**Uncharacterized protein (SAUSA300_0086), Staphylococcus aureus**

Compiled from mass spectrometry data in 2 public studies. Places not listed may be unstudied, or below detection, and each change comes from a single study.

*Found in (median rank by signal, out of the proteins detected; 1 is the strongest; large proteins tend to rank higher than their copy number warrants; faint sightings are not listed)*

  cultured cells; no. 1200 of 1900 (2 studies, 1100 to 1300)

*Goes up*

  6 µM L15 (5 h) vs DMSO [Staphylococcus aureus USA300 Lac (JE2) cells]: 13× (n=4)
  16 h vs 3 h of growth [cells of Staphylococcus aureus USA300 LAC grown in TSB]: 1.9× (n=4)